Bos taurus DEK – DEK protein [A5PJQ1]

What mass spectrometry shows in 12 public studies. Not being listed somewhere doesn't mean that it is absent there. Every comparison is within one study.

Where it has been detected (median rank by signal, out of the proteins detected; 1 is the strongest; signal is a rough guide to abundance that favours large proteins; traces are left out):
myoblasts: #350 of 4800 (1 study)
MDBK cells (Bos taurus with Caprine alphaherpesvirus 1): #540 of 3100 (1 study)
MDBK cells: #560 of 3100 (1 study)
cumulus cells: #490 of 2100 (1 study)
milk somatic cells: #520 of 1500 (1 study)
testis: #980 of 4400 (1 study)
anterior pituitary: #950 of 3800 (1 study)
endometrial epithelial cells: #780 of 1700 (1 study)
arcuate nucleus: #1400 of 4300 (1 study)
blastocyst: #1100 of 2000 (1 study)
rumen epithelium: #1600 of 3000 (1 study)
submandibular gland: #2100 of 3100 (1 study)
granulosa cells: #2500 of 4100 (1 study)